Danio rerio col4a1, Collagen alpha-1(IV) chain

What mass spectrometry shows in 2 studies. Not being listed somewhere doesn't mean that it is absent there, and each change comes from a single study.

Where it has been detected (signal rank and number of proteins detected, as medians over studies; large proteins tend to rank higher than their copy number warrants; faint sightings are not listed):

gastrointestinal tract  no. 230 of 1700 (1 study)
atrium  no. 2200 of 5300 (1 study)
ventricle  no. 2400 of 5000 (1 study)